**Glycerol-3-phosphate acyltransferase 2, mitochondrial (Gpat2), Mus musculus**

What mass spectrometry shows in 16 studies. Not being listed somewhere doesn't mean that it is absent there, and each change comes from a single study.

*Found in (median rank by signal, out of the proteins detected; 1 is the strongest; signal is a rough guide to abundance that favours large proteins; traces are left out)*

round spermatids — no. 1700 of 6100 (2 studies, 1200 to 2100)
spermatogonia — no. 1800 of 5900 (2 studies, 1200 to 2400)
spermatocytes — no. 2000 of 7000 (1 study)
MII oocytes — no. 2400 of 5200 (2 studies, 2400 to 2500)
late 1-cell embryo — no. 2400 of 5200 (2 studies, 2300 to 2600)
full-grown oocytes — no. 2100 of 3800 (2 studies, 1500 to 2800)
oocytes — no. 2100 of 3700 (3 studies, 1900 to 2400)
testis — no. 3100 of 7200 (5 studies, 2400 to 5700)
late 2-cell embryo — no. 2800 of 5200 (2 studies, 2800 to 2900)

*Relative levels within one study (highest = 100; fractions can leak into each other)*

late 1-cell embryo 100, MII oocytes 99, late 2-cell embryo 65, 4-cell embryo 55, down to blastocyst 31

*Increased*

zygotene vs leptotene spermatocytes — sorted male germ cells from mouse testis — 1.9-fold (n=3)
early pachytene vs zygotene spermatocytes — sorted male germ cells from mouse testis — 1.8-fold (n=3)

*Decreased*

blastocyst vs full-grown oocyte — blastocysts from C57BL/6J female x PWK/PhJ male mice, cultured in vitro from 8-cell embryos vs full-grown oocytes of C57BL/6J female mice — quantified only in Full-grown oocyte (n=2)
late 2-cell embryo vs late 1-cell embryo — mouse oocytes and preimplantation embryos — 1.5-fold (n=3)
round spermatids vs late diplotene spermatocytes — sorted male germ cells from mouse testis — 1.6-fold (n=3)

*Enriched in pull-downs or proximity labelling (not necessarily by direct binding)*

ASZ1 pull-down vs IgG control — anti-IgG and anti-ASZ1 immunoprecipitates from adult wild-type mouse testis — quantified only in ASZ1 IP (n=2)